dao.1 D-amino-acid oxidase in Danio rerio [Q4V981]

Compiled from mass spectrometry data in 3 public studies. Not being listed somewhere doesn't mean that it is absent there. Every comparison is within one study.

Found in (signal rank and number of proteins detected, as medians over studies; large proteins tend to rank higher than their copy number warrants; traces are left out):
  gut | no. 190 of 480 (1 study)
  embryo | no. 690 of 1500 (1 study)
  larval trunk | no. 4700 of 6800 (1 study)